## Mylk3, Myosin light chain kinase 3, Rattus norvegicus

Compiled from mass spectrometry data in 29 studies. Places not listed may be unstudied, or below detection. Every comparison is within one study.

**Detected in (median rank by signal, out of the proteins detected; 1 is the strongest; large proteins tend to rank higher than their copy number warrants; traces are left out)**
* right atrium [no. 240 of 5700 (1 study)]
* left atrium [no. 260 of 5600 (1 study)]
* left ventricle [no. 330 of 5400 (1 study)]
* right ventricle [no. 380 of 3200 (2 studies, 290 to 480)]
* heart ventricle [no. 330 of 2100 (1 study)]
* heart left ventricle [no. 450 of 3300 (4 studies, 300 to 620)]
* heart [no. 450 of 2100 (14 studies, middle half 370 to 590)]
* primitive heart tube [no. 1000 of 7100 (1 study)]
* cardiomyocytes [no. 700 of 3000 (3 studies, 610 to 1100)]
* atrial cardiomyocytes [no. 1900 of 4400 (1 study)]

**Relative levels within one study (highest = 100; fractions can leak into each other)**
* heart 100

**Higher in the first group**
* after vs before heartbeat initiation at E10.0, in heart primordia of Wistar rat embryos at embryonic day 10.0: 2.4× (n=3)

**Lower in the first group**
* myocardial infarction vs sham operation, 15 days after operation, in heart tissue of rats: 1.7× (n=3)
* 15 days vs day of myocardial infarction, untreated, in heart tissue of rats: 1.9× (n=3)
* Tbx18 transduction vs GFP transduction, in neonatal rat ventricular myocytes in culture: 1.7× (n=5)

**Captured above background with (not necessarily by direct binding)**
* UV crosslinked vs non-crosslinked, phenylephrine-treated cells, in RNA-interactome-capture pull-downs from cultured neonatal rat cardiomyocytes: 2.3× (n=2)
* biotinylated (+H2O2) vs non-activated (-H2O2) Cavβ2b-APEX2 pull-down, in streptavidin pull-downs from adult rat cardiomyocytes expressing Cavβ2b-V5-APEX2, treated with biotin-phenol: quantified only in with H2O2 (n=3)

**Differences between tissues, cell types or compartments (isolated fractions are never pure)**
* cardiac fibroblasts vs cardiomyocytes, in Rattus norvegicus: 11× lower (n=3)
* skeletal muscle vs heart, in Rattus norvegicus: quantified only in heart (n=8, technical repeats)